trxB3, thioredoxin-disulfide reductase, Haloferax volcanii

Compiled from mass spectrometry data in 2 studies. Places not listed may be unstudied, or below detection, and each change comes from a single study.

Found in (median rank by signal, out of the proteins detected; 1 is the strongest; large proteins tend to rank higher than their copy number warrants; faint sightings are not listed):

• cultured cells [#350 of 2200 (1 study)]

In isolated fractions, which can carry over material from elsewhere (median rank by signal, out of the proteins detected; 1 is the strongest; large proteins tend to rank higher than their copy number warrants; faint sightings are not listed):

• cultured cells, soluble fraction [#480 of 2200 (1 study)]
• cultured cells, membranes [#620 of 2200 (1 study)]